== PARS2 – Prolyl-tRNA synthetase in Gallus gallus ==

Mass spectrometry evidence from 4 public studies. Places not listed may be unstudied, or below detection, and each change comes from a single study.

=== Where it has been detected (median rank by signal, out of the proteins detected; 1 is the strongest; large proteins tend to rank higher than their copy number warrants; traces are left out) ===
• DT40 cells [no. 1500 of 6100 (1 study)]
• chondrogenic micromass culture [no. 3700 of 5900 (1 study)]
• midbrain [no. 3600 of 5800 (1 study)]

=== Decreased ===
• chondrogenic micromass cultures from chicken embryonic limb bud chondroprogenitor cells; day 15 vs day 1 of chondrogenic culture: 1.7× (n=3)

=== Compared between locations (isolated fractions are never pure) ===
• Gallus gallus embryo cells; migrasomes (trypsin) vs cell body: 1.6× higher (n=2)